**Trypanosoma cruzi TCDM_05464 (Trypanothione synthetase) [V5AYP7]**

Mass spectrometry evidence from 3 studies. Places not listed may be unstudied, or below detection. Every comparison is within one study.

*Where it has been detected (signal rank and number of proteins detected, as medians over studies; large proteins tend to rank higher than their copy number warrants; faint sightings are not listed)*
cultured cells — #350 of 3200 (3 studies, 140 to 480)
cultured cells (Trypanosoma cruzi with Rattus norvegicus) — #710 of 3100 (1 study)
cultured cells — #950 of 1900 (1 study)

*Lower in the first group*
Trypanosoma cruzi Sylvio X10 amastigotes purified from infected H9-C2 cardiomyocyte cultures vs Trypanosoma cruzi Sylvio X10 epimastigotes from axenic culture; amastigotes vs epimastigotes: 1.4x (n=4)